## Vacuolar protein sorting-associated protein 11 homolog (VPS11) in Bos taurus

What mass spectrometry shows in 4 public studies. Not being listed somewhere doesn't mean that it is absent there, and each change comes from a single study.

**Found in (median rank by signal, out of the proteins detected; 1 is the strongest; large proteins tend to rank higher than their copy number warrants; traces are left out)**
• arcuate nucleus	#1200 of 4300 (1 study)
• kidney	#2300 of 5200 (1 study)
• anterior pituitary	#2300 of 3800 (1 study)
• myoblasts	#3100 of 4800 (1 study)